Title: Small molecules identified in female mouse heart by untargeted LC-MS/MS

Hearts were dissected from adult female mice given a single intraperitoneal injection of ampicillin, vancomycin or saline and killed one or six days afterwards. Methanol extracts of the homogenised tissue were analysed by reversed-phase LC-MS/MS in positive mode, with identifications made by matching fragment spectra to libraries. Samples from all groups and times are combined.

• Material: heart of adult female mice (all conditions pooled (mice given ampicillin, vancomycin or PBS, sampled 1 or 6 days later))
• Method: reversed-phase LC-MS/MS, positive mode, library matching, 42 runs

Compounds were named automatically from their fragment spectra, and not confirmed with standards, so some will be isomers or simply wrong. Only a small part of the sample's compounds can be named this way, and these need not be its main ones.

• Arginine [identified in 42 of 42 runs]
• Pantothenic acid [identified in 41 of 42 runs]
• Phosphocholine [identified in 31 of 42 runs]
• N6-Succinyladenosine [identified in 29 of 42 runs]
• Glutamine [identified in 25 of 42 runs]
• Methionine [identified in 19 of 42 runs]
• Taurine [identified in 19 of 42 runs]
• Choline [identified in 14 of 42 runs]
• S-Adenosylhomocysteine [identified in 12 of 42 runs]
• Tyrosine [identified in 8 of 42 runs]
• Histidine [identified in 7 of 42 runs]
• Glycerophosphocholine [identified in 6 of 42 runs]
• Adenosine [identified in 5 of 42 runs]
• Inosine [identified in 4 of 42 runs]
• Riboflavin [identified in 4 of 42 runs]
• Spermine [identified in 3 of 42 runs]

Taurine, which is abundant in cardiac muscle, and choline-containing compounds recur across runs. The heart holds blood, so some compounds may partly come from it. The number of runs is larger than the number of mice, so some runs are repeated samples from the same animals.